## SCO2910 (O-phosphoserine sulfhydrylase) in Streptomyces coelicolor

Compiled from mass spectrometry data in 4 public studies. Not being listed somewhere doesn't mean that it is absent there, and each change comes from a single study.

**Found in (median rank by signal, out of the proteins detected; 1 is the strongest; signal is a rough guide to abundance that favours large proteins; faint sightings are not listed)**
cultured cells  #670 of 1700 (3 studies, 360 to 860)

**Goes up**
strain 2H1A vs wild type, in Streptomyces coelicolor colonies grown on SFM agar: 1.9× (n=3)
strain 2H1I vs wild type, in Streptomyces coelicolor colonies grown on SFM agar: 12× (n=3)
strain 8H1B vs wild type, in Streptomyces coelicolor colonies grown on SFM agar: 2.1× (n=3)
strain 9H1A vs wild type, in Streptomyces coelicolor colonies grown on SFM agar: 20× (n=3)
strain 9H1B vs wild type, in Streptomyces coelicolor colonies grown on SFM agar: 2.2× (n=3)

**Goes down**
65 h vs 33 h after inoculation (after vs before phosphate depletion), in mycelium of Streptomyces coelicolor M1152 from batch fermentations: 1.8× (n=3)